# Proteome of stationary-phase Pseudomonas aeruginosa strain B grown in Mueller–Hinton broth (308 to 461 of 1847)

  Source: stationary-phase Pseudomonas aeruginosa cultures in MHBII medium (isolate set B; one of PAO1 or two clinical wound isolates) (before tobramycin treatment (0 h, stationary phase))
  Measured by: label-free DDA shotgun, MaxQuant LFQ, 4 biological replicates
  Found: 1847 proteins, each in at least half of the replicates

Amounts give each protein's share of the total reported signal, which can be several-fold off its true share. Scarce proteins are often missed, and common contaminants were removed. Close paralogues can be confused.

{"rank": 308, "gene": "PA5258", "accession": "Q9HTT7", "name": "Heme biosynthesis operon protein HemX", "abundance (ppm)": 680}
{"rank": 309, "gene": "purC", "accession": "Q9I4W0", "name": "Phosphoribosylaminoimidazole-succinocarboxamide synthase", "abundance (ppm)": 680}
{"rank": 310, "gene": "rnr", "accession": "Q9HUM7", "name": "Ribonuclease R", "abundance (ppm)": 670}
{"rank": 311, "gene": "PA4429", "accession": "Q9HVY6", "name": "Probable cytochrome c1", "abundance (ppm)": 670}
{"rank": 312, "gene": "murA", "accession": "Q9HVW7", "name": "UDP-N-acetylglucosamine 1-carboxyvinyltransferase", "abundance (ppm)": 670}
{"rank": 313, "gene": "algR", "accession": "P26275", "name": "Positive alginate biosynthesis regulatory protein", "abundance (ppm)": 670}
{"rank": 314, "gene": "PA4199", "accession": "Q9HWI2", "name": "Probable acyl-CoA dehydrogenase", "abundance (ppm)": 670}
{"rank": 315, "gene": "PA0070", "accession": "Q9I762", "name": "Glycine zipper domain-containing protein", "abundance (ppm)": 670}
{"rank": 316, "gene": "PA1288", "accession": "Q9I456", "name": "Probable outer membrane protein", "abundance (ppm)": 660}
{"rank": 317, "gene": "sodA", "accession": "P53652", "name": "Superoxide dismutase [Mn]", "abundance (ppm)": 660}
{"rank": 318, "gene": "pvdA", "accession": "Q51548", "name": "L-ornithine N(5)-monooxygenase", "abundance (ppm)": 660}
{"rank": 319, "gene": "PA2116", "accession": "Q9I1Z9", "name": "Putative hydro-lyase PA2116", "abundance (ppm)": 650}
{"rank": 320, "gene": "fur", "accession": "Q03456", "name": "Ferric uptake regulation protein", "abundance (ppm)": 650}
{"rank": 321, "gene": "ssb", "accession": "P40947", "name": "Single-stranded DNA-binding protein", "abundance (ppm)": 640}
{"rank": 322, "gene": "accA", "accession": "Q9HXZ2", "name": "Acetyl-coenzyme A carboxylase carboxyl transferase subunit alpha", "abundance (ppm)": 640}
{"rank": 323, "gene": "rpsK", "accession": "Q9HWF8", "name": "Small ribosomal subunit protein uS11", "abundance (ppm)": 640}
{"rank": 324, "gene": "nuoG", "accession": "Q9I0J6", "name": "NADH-quinone oxidoreductase subunit G", "abundance (ppm)": 640}
{"rank": 325, "gene": "tolQ", "accession": "P50598", "name": "Tol-Pal system protein TolQ", "abundance (ppm)": 640}
{"rank": 326, "gene": "PA4423", "accession": "Q9HVZ2", "name": "Penicillin-binding protein activator", "abundance (ppm)": 640}
{"rank": 327, "gene": "PA2776", "accession": "Q9I067", "name": "FAD dependent oxidoreductase domain-containing protein", "abundance (ppm)": 630}
{"rank": 328, "gene": "PA1458", "accession": "G3XCT6", "name": "Probable two-component sensor", "abundance (ppm)": 630}
{"rank": 329, "gene": "pslB", "accession": "Q9I1N7", "name": "Alginate biosynthesis protein AlgA", "abundance (ppm)": 620}
{"rank": 330, "gene": "clpP1", "accession": "Q9I2U1", "name": "ATP-dependent Clp protease proteolytic subunit 1", "abundance (ppm)": 610}
{"rank": 331, "gene": "thrC", "accession": "P29363", "name": "Threonine synthase", "abundance (ppm)": 610}
{"rank": 332, "gene": "dadA1", "accession": "Q9HTQ0", "name": "D-amino acid dehydrogenase 1", "abundance (ppm)": 610}
{"rank": 333, "gene": "mreB", "accession": "Q9HVU0", "name": "Rod shape-determining protein MreB", "abundance (ppm)": 610}
{"rank": 334, "gene": "accD", "accession": "Q9HZA7", "name": "Acetyl-coenzyme A carboxylase carboxyl transferase subunit beta", "abundance (ppm)": 610}
{"rank": 335, "gene": "dapA", "accession": "Q9I4W3", "name": "4-hydroxy-tetrahydrodipicolinate synthase", "abundance (ppm)": 600}
{"rank": 336, "gene": "adk", "accession": "Q9HXV4", "name": "Adenylate kinase", "abundance (ppm)": 590}
{"rank": 337, "gene": "qor", "accession": "P43903", "name": "Quinone oxidoreductase", "abundance (ppm)": 580}
{"rank": 338, "gene": "metF", "accession": "Q9I687", "name": "Methylenetetrahydrofolate reductase", "abundance (ppm)": 580}
{"rank": 339, "gene": "PA5134", "accession": "Q9HU50", "name": "Probable carboxyl-terminal protease", "abundance (ppm)": 580}
{"rank": 340, "gene": "clpA", "accession": "Q9I0L8", "name": "ATP-binding protease component ClpA", "abundance (ppm)": 580}
{"rank": 341, "gene": "prpB", "accession": "Q9I5E2", "name": "2-methylisocitrate lyase", "abundance (ppm)": 570}
{"rank": 342, "gene": "moaB2", "accession": "Q9HZH7", "name": "Molybdenum cofactor biosynthesis protein B", "abundance (ppm)": 570}
{"rank": 343, "gene": "glyA3", "accession": "Q9HVI7", "name": "Serine hydroxymethyltransferase 3", "abundance (ppm)": 570}
{"rank": 344, "gene": "lysC", "accession": "O69077", "name": "Aspartokinase", "abundance (ppm)": 570}
{"rank": 345, "gene": "dnaJ", "accession": "Q9HV44", "name": "Chaperone protein DnaJ", "abundance (ppm)": 560}
{"rank": 346, "gene": "bamB", "accession": "Q9HXJ7", "name": "Outer membrane protein assembly factor BamB", "abundance (ppm)": 560}
{"rank": 347, "gene": "fabB", "accession": "Q9I3B2", "name": "Beta-ketoacyl-ACP synthase I", "abundance (ppm)": 560}
{"rank": 348, "gene": "rplW", "accession": "Q9HWD7", "name": "Large ribosomal subunit protein uL23", "abundance (ppm)": 560}
{"rank": 349, "gene": "rmlA", "accession": "Q9HU22", "name": "Glucose-1-phosphate thymidylyltransferase", "abundance (ppm)": 550}
{"rank": 350, "gene": "msrA", "accession": "Q9HUF1", "name": "Peptide methionine sulfoxide reductase MsrA", "abundance (ppm)": 550}
{"rank": 351, "gene": "cysK", "accession": "Q9I0D3", "name": "Cysteine synthase", "abundance (ppm)": 550}
{"rank": 352, "gene": "fabV", "accession": "Q9HZP8", "name": "Enoyl-[acyl-carrier-protein] reductase [NADH]", "abundance (ppm)": 550}
{"rank": 353, "gene": "bcp", "accession": "Q9I4W5", "name": "Bacterioferritin comigratory protein", "abundance (ppm)": 550}
{"rank": 354, "gene": "fpr", "accession": "Q9HYK7", "name": "Ferredoxin--NADP reductase", "abundance (ppm)": 540}
{"rank": 355, "gene": "pheS", "accession": "Q9I0A3", "name": "Phenylalanine--tRNA ligase alpha subunit", "abundance (ppm)": 540}
{"rank": 356, "gene": "fadA", "accession": "Q9HZJ3", "name": "3-ketoacyl-CoA thiolase", "abundance (ppm)": 540}
{"rank": 357, "gene": "ihfA", "accession": "Q51472", "name": "Integration host factor subunit alpha", "abundance (ppm)": 540}
{"rank": 358, "gene": "PA5146", "accession": "Q9HU38", "name": "AsmA domain-containing protein", "abundance (ppm)": 540}
{"rank": 359, "gene": "liuB", "accession": "Q9I297", "name": "Methylcrotonyl-CoA carboxylase, beta-subunit", "abundance (ppm)": 540}
{"rank": 360, "gene": "liuA", "accession": "Q9I296", "name": "Putative isovaleryl-CoA dehydrogenase", "abundance (ppm)": 540}
{"rank": 361, "gene": "bamD", "accession": "P33641", "name": "Outer membrane protein assembly factor BamD", "abundance (ppm)": 540}
{"rank": 362, "gene": "dapB", "accession": "P38103", "name": "4-hydroxy-tetrahydrodipicolinate reductase", "abundance (ppm)": 540}
{"rank": 363, "gene": "algC", "accession": "P26276", "name": "Phosphomannomutase/phosphoglucomutase", "abundance (ppm)": 540}
{"rank": 364, "gene": "PA3327", "accession": "Q9HYR8", "name": "Probable non-ribosomal peptide synthetase", "abundance (ppm)": 530}
{"rank": 365, "gene": "pagL", "accession": "Q9HVD1", "name": "Lipid A deacylase PagL", "abundance (ppm)": 530}
{"rank": 366, "gene": "PA3822", "accession": "Q9HXI0", "name": "Sec translocon accessory complex subunit YajC", "abundance (ppm)": 530}
{"rank": 367, "gene": "PA3691", "accession": "Q9HXU9", "name": "DUF4398 domain-containing protein", "abundance (ppm)": 520}
{"rank": 368, "gene": "pgk", "accession": "Q9I5Y4", "name": "Phosphoglycerate kinase", "abundance (ppm)": 520}
{"rank": 369, "gene": "PA2800", "accession": "Q9I043", "name": "VacJ family lipoprotein", "abundance (ppm)": 520}
{"rank": 370, "gene": "galU", "accession": "Q9I291", "name": "UTP--glucose-1-phosphate uridylyltransferase", "abundance (ppm)": 520}
{"rank": 371, "gene": "PA0537", "accession": "Q9I5Z9", "name": "LemA family protein", "abundance (ppm)": 520}
{"rank": 372, "gene": "dapD", "accession": "G3XD76", "name": "2,3,4,5-tetrahydropyridine-2,6-dicarboxylate N-succinyltransferase", "abundance (ppm)": 520}
{"rank": 373, "gene": "atpH", "accession": "Q9HT17", "name": "ATP synthase subunit delta", "abundance (ppm)": 510}
{"rank": 374, "gene": "nuoC", "accession": "Q9I0J9", "name": "NADH-quinone oxidoreductase subunit C/D", "abundance (ppm)": 510}
{"rank": 375, "gene": "zipA", "accession": "Q9I3I5", "name": "Cell division protein ZipA", "abundance (ppm)": 510}
{"rank": 376, "gene": "atpB", "accession": "Q9HT14", "name": "ATP synthase subunit a", "abundance (ppm)": 500}
{"rank": 377, "gene": "ftsH", "accession": "Q9HV48", "name": "ATP-dependent zinc metalloprotease FtsH", "abundance (ppm)": 500}
{"rank": 378, "gene": "map", "accession": "Q9HXY1", "name": "Methionine aminopeptidase", "abundance (ppm)": 500}
{"rank": 379, "gene": "mscL", "accession": "Q9HVH7", "name": "Large-conductance mechanosensitive channel", "abundance (ppm)": 500}
{"rank": 380, "gene": "pgi", "accession": "Q9HV67", "name": "Glucose-6-phosphate isomerase", "abundance (ppm)": 490}
{"rank": 381, "gene": "argH", "accession": "P50987", "name": "Argininosuccinate lyase", "abundance (ppm)": 490}
{"rank": 382, "gene": "PA3614", "accession": "Q9HY12", "name": "MBL fold metallo-hydrolase", "abundance (ppm)": 490}
{"rank": 383, "gene": "PA3440", "accession": "Q9HYG6", "name": "SMc04008-like domain-containing protein", "abundance (ppm)": 490}
{"rank": 384, "gene": "opgG", "accession": "Q9HUA5", "name": "Glucans biosynthesis protein G", "abundance (ppm)": 490}
{"rank": 385, "gene": "glnS", "accession": "Q9I2U8", "name": "Glutamine--tRNA ligase", "abundance (ppm)": 490}
{"rank": 386, "gene": "PA4738", "accession": "Q9HV61", "name": "UPF0337 protein PA4738", "abundance (ppm)": 480}
{"rank": 387, "gene": "PA3647", "accession": "Q9HXY5", "name": "Skp-like protein", "abundance (ppm)": 480}
{"rank": 388, "gene": "PA4974", "accession": "Q9HUJ1", "name": "Probable outer membrane protein", "abundance (ppm)": 480}
{"rank": 389, "gene": "PA5475", "accession": "Q9HT95", "name": "Acetyltransferase PA5475", "abundance (ppm)": 470}
{"rank": 390, "gene": "carA", "accession": "P38098", "name": "Carbamoyl phosphate synthase small chain", "abundance (ppm)": 470}
{"rank": 391, "gene": "purB", "accession": "Q9I0K9", "name": "Adenylosuccinate lyase", "abundance (ppm)": 470}
{"rank": 392, "gene": "hcp1", "accession": "Q9I747", "name": "Protein hcp1", "abundance (ppm)": 470}
{"rank": 393, "gene": "pepP", "accession": "Q9HTW6", "name": "Aminopeptidase P", "abundance (ppm)": 470}
{"rank": 394, "gene": "gor", "accession": "P23189", "name": "Glutathione reductase", "abundance (ppm)": 460}
{"rank": 395, "gene": "hfq", "accession": "Q9HUM0", "name": "RNA-binding protein Hfq", "abundance (ppm)": 460}
{"rank": 396, "gene": "pilQ", "accession": "P34750", "name": "Fimbrial assembly protein PilQ", "abundance (ppm)": 450}
{"rank": 397, "gene": "PA0833", "accession": "Q9I5A7", "name": "OmpA-like domain-containing protein", "abundance (ppm)": 450}
{"rank": 398, "gene": "trxB1", "accession": "Q9I0M2", "name": "Thioredoxin reductase", "abundance (ppm)": 450}
{"rank": 399, "gene": "serS", "accession": "Q9I0M6", "name": "Serine--tRNA ligase", "abundance (ppm)": 450}
{"rank": 400, "gene": "PA1830", "accession": "Q9I2R5", "name": "SCP2 domain-containing protein", "abundance (ppm)": 440}
{"rank": 401, "gene": "PA0329", "accession": "Q9I6G2", "name": "UPF0339 protein PA0329", "abundance (ppm)": 440}
{"rank": 402, "gene": "betB", "accession": "Q9HTJ1", "name": "NAD/NADP-dependent betaine aldehyde dehydrogenase", "abundance (ppm)": 440}
{"rank": 403, "gene": "putP", "accession": "Q9I5F5", "name": "Sodium/proline symporter", "abundance (ppm)": 440}
{"rank": 404, "gene": "dhcA", "accession": "Q9I2B0", "name": "DhcA, dehydrocarnitine CoA transferase, subunit A", "abundance (ppm)": 430}
{"rank": 405, "gene": "PA4061", "accession": "Q9HWW7", "name": "Probable thioredoxin", "abundance (ppm)": 430}
{"rank": 406, "gene": "katA", "accession": "O52762", "name": "Catalase A", "abundance (ppm)": 430}
{"rank": 407, "gene": "metZ", "accession": "P55218", "name": "O-succinylhomoserine sulfhydrylase", "abundance (ppm)": 430}
{"rank": 408, "gene": "ccoO2", "accession": "Q9I3G1", "name": "Cytochrome c oxidase, cbb3-type, CcoO subunit", "abundance (ppm)": 430}
{"rank": 409, "gene": "PA5257", "accession": "Q9HTT8", "name": "HemY N-terminal domain-containing protein", "abundance (ppm)": 430}
{"rank": 410, "gene": "PA2119", "accession": "Q9I1Z6", "name": "Alcohol dehydrogenase (Zn-dependent)", "abundance (ppm)": 430}
{"rank": 411, "gene": "PA1746", "accession": "Q9I2Z1", "name": "Macro domain-containing protein", "abundance (ppm)": 430}
{"rank": 412, "gene": "erdR", "accession": "Q9HY22", "name": "Response regulator ErdR", "abundance (ppm)": 420}
{"rank": 413, "gene": "gcvH2", "accession": "Q9HTX6", "name": "Glycine cleavage system H protein 2", "abundance (ppm)": 420}
{"rank": 414, "gene": "PA4426", "accession": "Q9HVY9", "name": "BON domain-containing protein", "abundance (ppm)": 420}
{"rank": 415, "gene": "mucD", "accession": "G3XD20", "name": "Periplasmic serine endoprotease DegP-like", "abundance (ppm)": 420}
{"rank": 416, "gene": "nusG", "accession": "Q9HWC4", "name": "Transcription termination/antitermination protein NusG", "abundance (ppm)": 420}
{"rank": 417, "gene": "sodB", "accession": "P53641", "name": "Superoxide dismutase [Fe]", "abundance (ppm)": 410}
{"rank": 418, "gene": "PA0446", "accession": "Q9I672", "name": "CoA transferase", "abundance (ppm)": 410}
{"rank": 419, "gene": "PA2033", "accession": "Q9I282", "name": "FAD-binding FR-type domain-containing protein", "abundance (ppm)": 410}
{"rank": 420, "gene": "hchA", "accession": "Q9I4K0", "name": "Protein/nucleic acid deglycase HchA", "abundance (ppm)": 410}
{"rank": 421, "gene": "argJ", "accession": "Q9HW04", "name": "Arginine biosynthesis bifunctional protein ArgJ", "abundance (ppm)": 410}
{"rank": 422, "gene": "pslE", "accession": "Q9I1N4", "name": "PslE", "abundance (ppm)": 410}
{"rank": 423, "gene": "PA4290", "accession": "Q9HWB0", "name": "Probable chemotaxis transducer", "abundance (ppm)": 400}
{"rank": 424, "gene": "mliC", "accession": "Q9I574", "name": "Membrane-bound lysozyme inhibitor of C-type lysozyme", "abundance (ppm)": 400}
{"rank": 425, "gene": "chpA", "accession": "Q9I696", "name": "Component of chemotactic signal transduction system", "abundance (ppm)": 400}
{"rank": 426, "gene": "gshB", "accession": "Q9I697", "name": "Glutathione synthetase", "abundance (ppm)": 400}
{"rank": 427, "gene": "vfr", "accession": "P55222", "name": "cAMP-activated global transcriptional regulator Vfr", "abundance (ppm)": 400}
{"rank": 428, "gene": "hom", "accession": "P29365", "name": "Homoserine dehydrogenase", "abundance (ppm)": 400}
{"rank": 429, "gene": "PA2867", "accession": "Q9HZX9", "name": "Probable chemotaxis transducer", "abundance (ppm)": 400}
{"rank": 430, "gene": "leuA", "accession": "Q9HXK5", "name": "2-isopropylmalate synthase", "abundance (ppm)": 400}
{"rank": 431, "gene": "gltX", "accession": "Q9XCL6", "name": "Glutamate--tRNA ligase", "abundance (ppm)": 400}
{"rank": 432, "gene": "gatB", "accession": "Q9HVT7", "name": "Aspartyl/glutamyl-tRNA(Asn/Gln) amidotransferase subunit B", "abundance (ppm)": 390}
{"rank": 433, "gene": "glmS", "accession": "Q9HT25", "name": "Glutamine--fructose-6-phosphate aminotransferase [isomerizing]", "abundance (ppm)": 390}
{"rank": 434, "gene": "gcvT2", "accession": "Q9I140", "name": "Glycine cleavage system protein T2", "abundance (ppm)": 390}
{"rank": 435, "gene": "pctB", "accession": "Q9HW91", "name": "Methyl-accepting chemotaxis protein PctB", "abundance (ppm)": 390}
{"rank": 436, "gene": "tssC1", "accession": "Q9I748", "name": "Type VI secretion system sheath protein TssC1", "abundance (ppm)": 390}
{"rank": 437, "gene": "PA3923", "accession": "Q9HX90", "name": "DUF1302 domain-containing protein", "abundance (ppm)": 390}
{"rank": 438, "gene": "purM", "accession": "Q9I513", "name": "Phosphoribosylformylglycinamidine cyclo-ligase", "abundance (ppm)": 390}
{"rank": 439, "gene": "PA5313", "accession": "Q9HTP1", "name": "Probable pyridoxal-dependent aminotransferase", "abundance (ppm)": 390}
{"rank": 440, "gene": "ibpA", "accession": "Q9HZ98", "name": "Heat-shock protein IbpA", "abundance (ppm)": 380}
{"rank": 441, "gene": "PA0269", "accession": "Q9I6M1", "name": "Alkyl hydroperoxide reductase AhpD", "abundance (ppm)": 380}
{"rank": 442, "gene": "PA2069", "accession": "Q9I246", "name": "Probable carbamoyl transferase", "abundance (ppm)": 380}
{"rank": 443, "gene": "PA3481", "accession": "Q9HYC8", "name": "Iron-sulfur cluster carrier protein", "abundance (ppm)": 380}
{"rank": 444, "gene": "osmC", "accession": "Q9I773", "name": "Osmotically inducible protein OsmC", "abundance (ppm)": 380}
{"rank": 445, "gene": "glyQ", "accession": "Q9I7B7", "name": "Glycine--tRNA ligase alpha subunit", "abundance (ppm)": 380}
{"rank": 446, "gene": "PA3712", "accession": "Q9HXS9", "name": "Tellurite resistance TerB family protein", "abundance (ppm)": 380}
{"rank": 447, "gene": "cheB1", "accession": "O87125", "name": "Protein-glutamate methylesterase/protein-glutamine glutaminase 1", "abundance (ppm)": 380}
{"rank": 448, "gene": "PA4793", "accession": "Q9HV15", "name": "DUF4136 domain-containing protein", "abundance (ppm)": 370}
{"rank": 449, "gene": "cysS", "accession": "Q9I2U7", "name": "Cysteine--tRNA ligase", "abundance (ppm)": 370}
{"rank": 450, "gene": "secD", "accession": "Q9HXI1", "name": "Protein translocase subunit SecD", "abundance (ppm)": 370}
{"rank": 451, "gene": "ubiG", "accession": "Q9HZ63", "name": "Ubiquinone biosynthesis O-methyltransferase", "abundance (ppm)": 370}
{"rank": 452, "gene": "fusB", "accession": "Q9I244", "name": "Elongation factor G 2", "abundance (ppm)": 370}
{"rank": 453, "gene": "PA3801", "accession": "Q9HXJ6", "name": "Ancillary SecYEG translocon subunit", "abundance (ppm)": 370}
{"rank": 454, "gene": "PA0746", "accession": "Q9I5I3", "name": "Probable acyl-CoA dehydrogenase", "abundance (ppm)": 370}
{"rank": 455, "gene": "ppc", "accession": "Q9HXV3", "name": "Phosphoenolpyruvate carboxylase", "abundance (ppm)": 360}
{"rank": 456, "gene": "PA5436", "accession": "Q9HTD0", "name": "Biotin carboxylase", "abundance (ppm)": 360}
{"rank": 457, "gene": "argC", "accession": "Q9I5Q9", "name": "N-acetyl-gamma-glutamyl-phosphate reductase", "abundance (ppm)": 360}
{"rank": 458, "gene": "PA3972", "accession": "Q9HX44", "name": "Probable acyl-CoA dehydrogenase", "abundance (ppm)": 360}
{"rank": 459, "gene": "nuoF", "accession": "Q9I0J7", "name": "NADH-quinone oxidoreductase subunit F", "abundance (ppm)": 360}
{"rank": 460, "gene": "PA3286", "accession": "Q9HYV7", "name": "Beta-ketodecanoyl-[acyl-carrier-protein] synthase", "abundance (ppm)": 360}
{"rank": 461, "gene": "dnaA", "accession": "Q9I7C5", "name": "Chromosomal replication initiator protein DnaA", "abundance (ppm)": 360}